== PA14_05130, Putative YGGT family protein, Pseudomonas aeruginosa ==

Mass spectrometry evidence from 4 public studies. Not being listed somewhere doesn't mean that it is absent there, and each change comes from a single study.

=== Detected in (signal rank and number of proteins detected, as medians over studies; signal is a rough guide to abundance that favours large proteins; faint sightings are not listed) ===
- cultured cells  rank 1800 of 2700 (3 studies, 1400 to 2500)

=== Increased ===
- Pseudomonas aeruginosa PA14 liquid cultures; 3 h vs 1 h of growth: 2.4× (n=4)
- Pseudomonas aeruginosa PA14 liquid cultures; 6 h vs 1 h of growth: 2× (n=4)
- Pseudomonas aeruginosa PA14 liquid cultures; 10 h vs 1 h of growth: 2.4× (n=4)